## Haloferax volcanii trpD2, probable phosphoribosyltransferase (homolog to anthranilate phosphoribosyltransferase

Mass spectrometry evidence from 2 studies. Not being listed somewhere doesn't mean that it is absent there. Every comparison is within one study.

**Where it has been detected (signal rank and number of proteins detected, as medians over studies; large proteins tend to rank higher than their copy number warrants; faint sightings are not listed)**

* cultured cells — rank 310 of 2200 (1 study)

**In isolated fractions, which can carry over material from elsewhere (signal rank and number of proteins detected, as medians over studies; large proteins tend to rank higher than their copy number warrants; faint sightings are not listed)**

* cultured cells, soluble fraction — rank 270 of 2200 (1 study)
* cultured cells, membranes — rank 540 of 2200 (1 study)